**TG 22:6_16:1_16:0**

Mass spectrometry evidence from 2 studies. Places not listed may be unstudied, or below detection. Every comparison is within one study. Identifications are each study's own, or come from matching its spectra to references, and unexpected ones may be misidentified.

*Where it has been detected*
- blood plasma (Homo sapiens) [1 study]
- lung (Mus musculus) [1 study]
- lung (Mus musculus with Mycobacterium tuberculosis) [1 study]

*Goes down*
- 12 weeks after Mycobacterium tuberculosis infection vs uninfected [lung of adult female BALB/c mice]: 1.7-fold (n=5)